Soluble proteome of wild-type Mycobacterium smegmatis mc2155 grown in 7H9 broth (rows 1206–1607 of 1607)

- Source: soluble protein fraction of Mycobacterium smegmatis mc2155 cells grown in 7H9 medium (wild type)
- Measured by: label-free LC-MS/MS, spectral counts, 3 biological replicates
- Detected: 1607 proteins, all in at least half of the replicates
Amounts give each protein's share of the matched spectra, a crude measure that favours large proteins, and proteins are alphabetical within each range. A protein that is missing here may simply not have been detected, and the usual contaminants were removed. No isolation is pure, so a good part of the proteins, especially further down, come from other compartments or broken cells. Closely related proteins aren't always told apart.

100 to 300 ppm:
symbol,name
cobM,Precorrin-4 C11-methyltransferase
eccA1,ESX-1 secretion system protein EccA1
ectC,L-ectoine synthase
fasR,HTH-type transcriptional activator FasR
fba,Fructose-bisphosphate aldolase
glgE,"Alpha-1,4-glucan:maltose-1-phosphate maltosyltransferase"
MSMEG_3235,"ABC-type amino acid transport system, secreted component"
MSMEG_3384,Isoflavone reductase
MSMEG_3596,ATPase
MSMEG_4220,Pyridoxal phosphate homeostasis protein
MSMEG_4652,D-oliose 4-ketoreductase
MSMEG_4707,Non-heme bromoperoxidase BPO-A2
MSMEG_6760,Activator of Hsp90 ATPase homologue 1/2-like C-terminal domain-containing protein
MSMEI_0584,3-oxoacyl-[acyl-carrier-protein] reductase MabA
MSMEI_0984,ATP-binding protein
MSMEI_1180,Thioredoxin-like fold domain-containing protein
MSMEI_1224,Uncharacterized protein
MSMEI_1315,Bbc-1
MSMEI_1873,Cys-tRNA(Pro)/Cys-tRNA(Cys) deacylase
MSMEI_3419,UPF0246 protein
MSMEI_5970,Response regulator receiver
rpsM,Small ribosomal subunit protein uS13
sigG,RNA polymerase sigma factor

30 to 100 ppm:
gene,protein
A0QU19,GlcNAc-PI de-N-acetylase family protein
A0QY49,4-hydroxybenzoyl-CoA thioesterase
A0QYZ7,Lipid-transfer protein
A0R1H2,DUF3618 domain-containing protein
adhD,alcohol dehydrogenase
alr,Alanine racemase
apt,Adenine phosphoribosyltransferase
aroE,Shikimate-5-dehydrogenase
azoR,FMN dependent NADH:quinone oxidoreductase
bioB,Biotin synthase
catA,"Catechol 1,2-dioxygenase"
cobB,"Hydrogenobyrinate a,c-diamide synthase"
cobG,Cobalamin biosynthesis protein CobG
ctaC,cytochrome-c oxidase
ctaD,Cytochrome c oxidase subunit 1
cwsA,Cell wall synthesis protein CwsA
cysD,Sulfate adenylyltransferase subunit 2
dapF,Diaminopimelate epimerase
derK,D-erythrulose kinase
echA19,Enoyl-CoA hydratase EchA19
egtD,Histidine N-alpha-methyltransferase
era,GTPase Era
espG1,ESX-1 secretion-associated protein EspG1
fadA5,Acetyl-CoA acetyltransferase FadA5
fadD8,Fatty-acid-CoA ligase FadD8
fadD9,Carboxylic acid reductase
fadE31,Acyl-CoA dehydrogenase
folA,Dihydrofolate reductase
folK,2-amino-4-hydroxy-6-hydroxymethyldihydropteridine diphosphokinase
folP1,Dihydropteroate synthase
fprB,ferredoxin--NADP(+) reductase
ftsE,Cell division ATP-binding protein FtsE
gabD2,Putative succinate-semialdehyde dehydrogenase [NADP(+)]
hflX,GTPase HflX
hpt,Hypoxanthine phosphoribosyltransferase
infA,Translation initiation factor IF-1
ipdE2,Acyl-CoA dehydrogenase IpdE2
lerI,L-erythrulose-1-phosphate isomerase
lfrR,HTH-type transcriptional repressor LfrR
lipV,"Hydrolase, alpha/beta fold LipV"
mbtB,Phenyloxazoline synthase MbtB
mftC,Mycofactocin maturase MftC
mmpL,MmpL
mmpL3,Trehalose monomycolate exporter MmpL3
mmpL5,Conserved transmembrane transport protein MmpL1
moaA,"GTP 3',8-cyclase"
mscL,Large-conductance mechanosensitive channel
mshA,D-inositol 3-phosphate glycosyltransferase
MSMEG2086,ferredoxin--NADP(+) reductase
MSMEG4539,Putative oxydoreductase
MSMEG_0033,Serine/threonine protein phosphatase PstP
MSMEG_0086,1-phosphofructokinase
MSMEG_0128,Thioesterase superfamily protein
MSMEG_0155,Transcriptional regulator
MSMEG_0187,Acetyltransferase
MSMEG_0203,"IS1096, tnpR protein"
MSMEG_0211,UvrABC system protein A
MSMEG_0263,Amidohydrolase 3
MSMEG_0316,NagC regulator
MSMEG_0362,Amidohydrolase 2
MSMEG_0363,TetR-family protein regulatory protein
MSMEG_0414,"Oxidoreductase, 2OG-Fe(II) oxygenase family protein"
MSMEG_0443,"Hydrolase, carbon-nitrogen family protein"
MSMEG_0447,Uncharacterized protein
MSMEG_0469,Transcriptional regulatory protein PadR
MSMEG_0536,"Intracellular protease, PfpI family protein"
MSMEG_0538,"Regulatory protein, MarR"
MSMEG_0552,OsmC-like protein
MSMEG_0592,Rhamnose catabolism operon transcriptional regulator
MSMEG_0703,Mycothiol-dependent maleylpyruvate isomerase metal-binding domain-containing protein
MSMEG_0827,Major facilitator superfamily protein MFS_1
MSMEG_0833,Fis family transcriptional regulator
MSMEG_0836,Putative glutamate--cysteine ligase 2-1
MSMEG_0894,Dihydrodipicolinate reductase
MSMEG_0919,HBHA-like protein
MSMEG_0991,NAD-dependent epimerase/dehydratase
MSMEG_1006,Aminoglycoside phosphotransferase
MSMEG_1015,"Transcriptional regulator, TetR family protein"
MSMEG_1021,Glyoxalase/bleomycin resistance protein/dioxygenase
MSMEG_1352,"Hydrolase, alpha/beta fold family protein"
MSMEG_1390,Enoyl-CoA hydratase
MSMEG_1392,"Alcohol dehydrogenase, class IV"
MSMEG_1429,Steroid C26-monooxygenase
MSMEG_1480,Putative S-adenosyl-L-methionine-dependent methyltransferase MSMEG_1480/MSMEI_1444
MSMEG_1482,Putative S-adenosyl-L-methionine-dependent methyltransferase MSMEG_1482/MSMEI_1446
MSMEG_1515,histidine kinase
MSMEG_1531,Zinc finger CGNR domain-containing protein
MSMEG_1604,Cholesterol oxidase
MSMEG_1608,Glycosyl transferase
MSMEG_1638,Roadblock/LC7 domain protein
MSMEG_1640,ATP/GTP-binding protein
MSMEG_1675,Pyrimidine-nucleoside phosphorylase
MSMEG_1740,Dehydrogenase/reductase SDR family protein member 4
MSMEG_1745,Transcriptional regulator
MSMEG_1749,Monooxygenase
MSMEG_1811,Nucleoside triphosphate pyrophosphatase
MSMEG_1891,Abasic site processing protein
MSMEG_1938,Aminoglycoside phosphotransferase
MSMEG_1947,Glutaredoxin domain-containing protein
MSMEG_1992,L-carnitine dehydratase/bile acid-inducible protein F
MSMEG_2000,SnoaL-like domain-containing protein
MSMEG_2017,"Transcriptional regulator, MerR family protein"
MSMEG_2042,Phosphotransferase enzyme family protein
MSMEG_2111,Secreted chorismate mutase
MSMEG_2197,FAD-dependent oxidoreductase 2 FAD binding domain-containing protein
MSMEG_2252,Flavin-type hydroxylase
MSMEG_2376,Uncharacterized protein
MSMEG_2397,"Transcriptional regulatory protein, AsnC family protein"
MSMEG_2402,Dihydroxyacetone kinase
MSMEG_2417,"Metal-binding protein, possibly nucleic-acid binding protein"
MSMEG_2498,DUF3830 domain-containing protein
MSMEG_2589,DUF2000 domain-containing protein
MSMEG_2595,Gamma-glutamylisopropylamide synthetase
MSMEG_2620,Glyoxalase-like domain-containing protein
MSMEG_2643,DUF1802 family protein
MSMEG_2682,Transcriptional regulator
MSMEG_2753,Transmembrane protein
MSMEG_2779,DUF3000 domain-containing protein
MSMEG_2895,Short chain oxidoreductase
MSMEG_2913,Hydrolase
MSMEG_2926,ABC-type quaternary amine transporter
MSMEG_2953,Ethyl tert-butyl ether degradation EthD
MSMEG_3013,Transcriptional regulator family protein
MSMEG_3079,Nucleotide-binding protein MSMEG_3079/MSMEI_3001
MSMEG_3215,"ABC-type molybdenum transport system, ATPase component/photorepair protein PhrA"
MSMEG_3262,L-xylulose reductase
MSMEG_3336,Hydrolase
MSMEG_3359,"Cis-3-chloroacrylic acid dehalogenase, putative"
MSMEG_3489,SGNH hydrolase-type esterase domain-containing protein
MSMEG_3492,Phosphodiesterase
MSMEG_3595,Uncharacterized protein
MSMEG_3613,Zinc finger CGNR domain-containing protein
MSMEG_3636,Ferric iron-binding periplasmic protein of ABC transporter
MSMEG_3689,Sodium:solute symporter
MSMEG_3748,"Thiamin pyrophosphokinase, catalytic domain protein"
MSMEG_3782,"Endoribonuclease L-PSP, putative"
MSMEG_3806,Winged helix DNA-binding domain-containing protein
MSMEG_3934,Phosphoenolpyruvate synthase
MSMEG_3955,Homotrimeric NAD(P)H:flavin mononucleotide oxidoreductase
MSMEG_4042,"Transcriptional regulator, GntR family protein"
MSMEG_4043,Amidohydrolase 2
MSMEG_4083,Monooxygenase
MSMEG_4183,"Phosphoglycolate phosphatase, chromosomal"
MSMEG_4195,Uncharacterized protein
MSMEG_4238,N-acetyltransferase domain-containing protein
MSMEG_4260,Probable cytochrome c oxidase subunit 3
MSMEG_4309,protein-tyrosine-phosphatase
MSMEG_4320,Alkyl hydroperoxide reductase E
MSMEG_4381,Amidase
MSMEG_4450,Alpha/beta hydrolase
MSMEG_4476,Uncharacterized protein
MSMEG_4487,Ferric uptake regulation protein
MSMEG_4489,Uncharacterized protein
MSMEG_4524,Anthranilate synthase component I
MSMEG_4561,"ABC Fe3+-siderophores transporter, periplasmic binding protein"
MSMEG_4577,DegV family protein
MSMEG_4632,Saccharopine dehydrogenase
MSMEG_4765,"Transcriptional regulator, MerR family protein"
MSMEG_4953,Transcriptional regulator
MSMEG_4966,CalU12 protein
MSMEG_4974,Rrf2 family protein (Putative transcriptional regulator)
MSMEG_4977,"3'(2'),5-bisphosphonucleoside 3'(2')-phosphohydrolase"
MSMEG_5073,Putative O-methyltransferase MSMEG_5073/MSMEI_4947
MSMEG_5118,Nudix hydrolase
MSMEG_5164,Zinc-type alcohol dehydrogenase-like protein
MSMEG_5189,Oxidoreductase
MSMEG_5201,"Regulatory protein GntR, HTH"
MSMEG_5221,GCN5-related N-acetyltransferase
MSMEG_5267,Glutaryl-CoA dehydrogenase
MSMEG_5308,Seven-bladed beta-propeller protein MSMEG_5308
MSMEG_5650,AMP-dependent synthetase and ligase
MSMEG_5691,DUF3027 domain-containing protein
MSMEG_5696,'Cold-shock' DNA-binding domain protein
MSMEG_5702,Molybdenum cofactor synthesis domain protein
MSMEG_5886,Enoyl-CoA hydratase
MSMEG_5907,Acyl-CoA dehydrogenase
MSMEG_5927,Uncharacterized protein
MSMEG_6029,Serine aminopeptidase S33 domain-containing protein
MSMEG_6031,Putative short-chain type dehydrogenase/reductase MSMEG_6031/MSMEI_5872
MSMEG_6088,Phosphoglycerate mutase
MSMEG_6134,"2,5-dioxovalerate dehydrogenase"
MSMEG_6202,Secreted protein
MSMEG_6258,Nitroreductase family protein
MSMEG_6339,Linear primary-alkylsulfatase
MSMEG_6402,Decaprenylphosphoryl-5-phosphoribose phosphatase
MSMEG_6409,Acyltransferase family protein
MSMEG_6484,Glycosyl transferase
MSMEG_6570,Integral membrane protein
MSMEG_6630,Uncharacterized protein MSMEG_6630
MSMEG_6690,Glutamine amidotransferase class-I
MSMEG_6762,Transcriptional regulator
MSMEI_0085,Lactose phosphotransferase system repressor
MSMEI_0096,Lipid/polyisoprenoid-binding YceI-like domain-containing protein
MSMEI_0175,GntR-family transcriptional regulator
MSMEI_0359,Uncharacterized protein
MSMEI_0387,Uncharacterized protein
MSMEI_0425,Allophanate hydrolase subunit 1
MSMEI_0520,GntR family transcriptional regulator
MSMEI_0525,FMN-binding negative transcriptional regulator
MSMEI_0527,PAS/PAC sensor protein
MSMEI_0531,Methyltransferase type 11
MSMEI_0570,Anti-sigma-factor antagonist
MSMEI_0625,Binding-protein-dependent transport systems inner membrane component
MSMEI_0665,Mycothiol-dependent maleylpyruvate isomerase metal-binding domain-containing protein
MSMEI_0667,Aldehyde oxidase and xanthine dehydrogenase molybdopterin binding protein
MSMEI_0747,Mmpl
MSMEI_0879,Probable aldehyde dehydrogenase
MSMEI_0938,Uncharacterized protein
MSMEI_0944,Phosphoglycerate mutase
MSMEI_0949,ATPases involved in chromosome partitioning
MSMEI_1084,Glutamate--ammonia ligase
MSMEI_1106,Alcohol dehydrogenase
MSMEI_1122,L-carnitine dehydratase/bile acid-inducible protein F
MSMEI_1192,Sulfatase-modifying factor 1
MSMEI_1258,Uricase
MSMEI_1375,Short-chain dehydrogenase/reductase
MSMEI_1397,SnoaL-like domain-containing protein
MSMEI_1441,Putative proline/betaine transporter
MSMEI_1494,Integral membrane protein
MSMEI_1509,Propanediol dehydratase small subunit
MSMEI_1540,Peptidase M22 glycoprotease
MSMEI_1562,DUF5319 domain-containing protein
MSMEI_1790,Exonuclease
MSMEI_1852,Methyltransferase small
MSMEI_1879,Diacylglycerol kinase catalytic region
MSMEI_1886,Soj/para-related protein
MSMEI_1900,DNA 3'-5' helicase
MSMEI_1903,Transmembrane cation transporter
MSMEI_1907,CsbD-like protein
MSMEI_1911,ABC transporter ATP-binding protein
MSMEI_2021,SnoaL-like domain-containing protein
MSMEI_2139,PAS/PAC sensor protein
MSMEI_2222,Short-chain dehydrogenase/reductase SDR
MSMEI_2397,"Substrate-binding protein, ABC-type transporter"
MSMEI_2471,GntR-family transcription regulator
MSMEI_2594,Zinc protease PepR
MSMEI_2686,DUF3039 domain-containing protein
MSMEI_2709,Ribonuclease D
MSMEI_2722,Pyridoxamine 5'-phosphate oxidase-related FMN-binding protein
MSMEI_2723,ATP-dependent protease ATP-binding subunit ClpC2
MSMEI_2725,GntR family transcriptional regulator
MSMEI_2773,Solute-binding protein family 5 domain-containing protein
MSMEI_2800,Uncharacterized protein
MSMEI_2837,GntR family transcriptional regulator
MSMEI_2850,Short-chain dehydrogenase/reductase SDR
MSMEI_2868,Glyoxalase/bleomycin resistance protein/dioxygenase
MSMEI_2908,Uncharacterized protein
MSMEI_2945,DUF3097 domain-containing protein
MSMEI_2967,Transferase
MSMEI_3033,Short-chain dehydrogenase/reductase SDR
MSMEI_3035,Photosystem I assembly BtpA
MSMEI_3048,Metal-sulfur cluster biosynthetic enzyme
MSMEI_3164,Extracellular ligand-binding receptor
MSMEI_3172,DoxX
MSMEI_3215,Luciferase-like protein
MSMEI_3265,GntR-family transcriptional regulator
MSMEI_3300,Pyridoxamine 5'-phosphate oxidase-related FMN-binding protein
MSMEI_3314,Cupin 2 conserved barrel domain protein
MSMEI_3369,"Haloacid dehalogenase, type II"
MSMEI_3370,Short-chain dehydrogenase/reductase SDR
MSMEI_3449,ErfK/YbiS/YcfS/YnhG family protein
MSMEI_3484,FadD16
MSMEI_3493,"CMP/dCMP deaminase, zinc-binding protein"
MSMEI_3526,Probable phosphoketolase
MSMEI_3644,Glutathione peroxidase
MSMEI_3678,Long-chain acyl-CoA synthase
MSMEI_3696,Transcriptional regulator IclR
MSMEI_3765,Alpha/beta hydrolase fold protein
MSMEI_3867,GntR family transcriptional regulator
MSMEI_3879,5-oxoprolinase (ATP-hydrolyzing)
MSMEI_3921,"Amidase, hydantoinase/carbamoylase"
MSMEI_3968,Dipeptidyl aminopeptidase/acylaminoacyl peptidase
MSMEI_3994,"Oxidoreductase, aldo/keto reductase family"
MSMEI_4044,"Transcriptional regulator, TetR family"
MSMEI_4090,Short-chain dehydrogenase/reductase SDR
MSMEI_4152,Polyketide cyclase / dehydrase and lipid transport
MSMEI_4156,NLP/P60
MSMEI_4186,Conserved transmembrane protein
MSMEI_4234,Flavoprotein
MSMEI_4248,Conserved hypothetical proline rich protein
MSMEI_4266,"Transcriptional regulator, CdaR family"
MSMEI_4296,alcohol dehydrogenase
MSMEI_4323,HTH luxR-type domain-containing protein
MSMEI_4501,Isochorismatase hydrolase
MSMEI_4512,Dihydrofolate synthase/folylpolyglutamate synthase
MSMEI_4535,Xylose isomerase domain protein TIM barrel
MSMEI_4596,Citrate lyase (Beta subunit)
MSMEI_4602,Peptidase S9 prolyl oligopeptidase catalytic domain-containing protein
MSMEI_4769,Acyl-CoA ligase FadD31
MSMEI_4773,dITP/XTP pyrophosphatase
MSMEI_4848,"Pyridoxamine 5'-phosphate oxidase-related, FMN-binding protein"
MSMEI_4894,Flavoprotein involved in K+ transport-like protein
MSMEI_4917,ATPase
MSMEI_4926,Putative oxidoreductase SadH
MSMEI_4963,Uncharacterized protein
MSMEI_4989,proline dehydrogenase
MSMEI_5121,Spermatogenesis-associated protein 20-like TRX domain-containing protein
MSMEI_5145,Patatin
MSMEI_5185,Glutamine--fructose-6-phosphate aminotransferase [isomerizing]
MSMEI_5270,UPF0409 lipoprotein
MSMEI_5279,arsenate reductase (glutathione/glutaredoxin)
MSMEI_5484,Toxin
MSMEI_5527,Mycothiol-dependent maleylpyruvate isomerase metal-binding domain-containing protein
MSMEI_5535,DUF3071 domain-containing protein
MSMEI_5554,Helicase XPB/Ssl2 N-terminal domain-containing protein
MSMEI_5706,SnoaL-like domain-containing protein
MSMEI_5753,2-nitropropane dioxygenase NPD
MSMEI_5936,D-amino acid deaminase
MSMEI_5969,Histidine kinase/HSP90-like ATPase domain-containing protein
MSMEI_5978,Non-ribosomal peptide synthase
MSMEI_6002,DEAD/DEAH box helicase
MSMEI_6005,Rv3651-like N-terminal domain-containing protein
MSMEI_6030,Hydrolase (Beta-lactamase-like)
MSMEI_6073,"Glutamate--cysteine ligase, GCS2"
MSMEI_6114,Metallo-beta-lactamase-like protein
MSMEI_6124,Serine protease PepA
MSMEI_6132,Aldehyde Dehydrogenase
MSMEI_6139,Carboxylic ester hydrolase
MSMEI_6145,Saccharopine dehydrogenase
MSMEI_6162,tRNA adenosine deaminase
MSMEI_6307,"Transcriptional regulator, TetR family"
MSMEI_6309,Secreted protein
MSMEI_6406,Acyl-CoA dehydrogenase
MSMEI_6424,Protein kinase
MSMEI_6427,PadR-like family transcriptional regulator
MSMEI_6434,ATPase associated with various cellular activities AAA_3
MSMEI_6438,Alcohol dehydrogenase GroES-like protein
MSMEI_6482,Short-chain dehydrogenase/reductase SDR
MSMEI_6483,Methyltransferase type 11
MSMEI_6559,Response regulator receiver and ANTAR domain protein
MSMEI_6598,Phenazine biosynthesis protein PhzF
MSMEI_6617,LacI-family transcriptional regulator
MSMEI_6734,Wyosine base formation
mspA,Porin MspA
mtc28,Proline rich secreted protein Mtc28
mtnN,adenosylhomocysteine nucleosidase
murB,UDP-N-acetylenolpyruvoylglucosamine reductase
murD,UDP-N-acetylmuramoylalanine--D-glutamate ligase
murG,UDP-N-acetylglucosamine--N-acetylmuramyl-(pentapeptide) pyrophosphoryl-undecaprenol N-acetylglucosamine transferase
murQ,N-acetylmuramic acid 6-phosphate etherase
nadD,Probable nicotinate-nucleotide adenylyltransferase
nnrE,Bifunctional NAD(P)H-hydrate repair enzyme
nucS,Endonuclease NucS
nusB,Transcription antitermination protein NusB
otsB,Trehalose 6-phosphate phosphatase
pdtaS,Sensor histidine kinase PdtaS
pdxT,Pyridoxal 5'-phosphate synthase subunit PdxT
phoH2,Protein PhoH2
pknA,non-specific serine/threonine protein kinase
psd,Phosphatidylserine decarboxylase proenzyme
purE,N5-carboxyaminoimidazole ribonucleotide mutase
purS,Phosphoribosylformylglycinamidine synthase subunit PurS
pyk,Pyruvate kinase
pyrD,Dihydroorotate dehydrogenase (quinone)
rbpA,RNA polymerase-binding protein RbpA
recB,RecBCD enzyme subunit RecB
recC,RecBCD enzyme subunit RecC
rimP,Ribosome maturation factor RimP
rmlA,Glucose-1-phosphate thymidylyltransferase
rmt2,Rmt2
rmt3,Rmt3
rplB,Large ribosomal subunit protein uL2
rplD,Large ribosomal subunit protein uL4
rplP,Large ribosomal subunit protein uL16
rplT,Large ribosomal subunit protein bL20
rplV,Large ribosomal subunit protein uL22
rpsJ,Small ribosomal subunit protein uS10
rpsS,Small ribosomal subunit protein uS19
rraA,Putative 4-hydroxy-4-methyl-2-oxoglutarate aldolase
saeB,Putative ESX-1 scaffolding and assembly protein SaeB
saeC,Putative ESX-1 scaffolding and assembly protein SaeC
secD,Protein translocase subunit SecD
secF,Protein-export membrane protein SecF
smc,Chromosome partition protein Smc
tesB-1,Acyl-CoA thioesterase II TesB1
tsaD,tRNA N6-adenosine threonylcarbamoyltransferase
tyrA,Prephenate dehydrogenase TyrA
xylB,Carbohydrate kinase FGGY
xypA,Xylitol-binding protein